**Flavobacterium johnsoniae Cytochrome-c oxidase (Fjoh_1641)**

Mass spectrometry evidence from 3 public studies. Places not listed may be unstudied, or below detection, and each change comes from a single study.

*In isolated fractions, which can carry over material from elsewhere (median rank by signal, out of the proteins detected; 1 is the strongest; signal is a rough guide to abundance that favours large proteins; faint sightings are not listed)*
* cultured cells, membranes  rank 120 of 1700 (2 studies, 79 to 170)
* cultured cells, outer membrane  rank 200 of 1800 (1 study)
* cultured cells, soluble fraction  rank 240 of 2400 (1 study)